sufC Putative FeS assembly ATPase SufC, Nitrososphaera viennensis

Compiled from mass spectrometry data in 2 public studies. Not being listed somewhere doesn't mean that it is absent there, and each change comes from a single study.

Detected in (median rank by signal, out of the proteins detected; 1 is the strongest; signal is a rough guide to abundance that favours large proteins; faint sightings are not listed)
  cultured cells; no. 110 of 1100 (2 studies, 28 to 190)

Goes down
  0.1 mM vs 2 mM inorganic carbon, with catalase — Nitrososphaera viennensis strain EN76 cultures — 1.9× (n=9)
  0 mM vs 0.25 mM inorganic carbon, with pyruvate — Nitrososphaera viennensis strain EN76 cultures — 2× (n=5)
  0.1 mM vs 0.25 mM inorganic carbon, with pyruvate — Nitrososphaera viennensis strain EN76 cultures — 1.9× (n=5)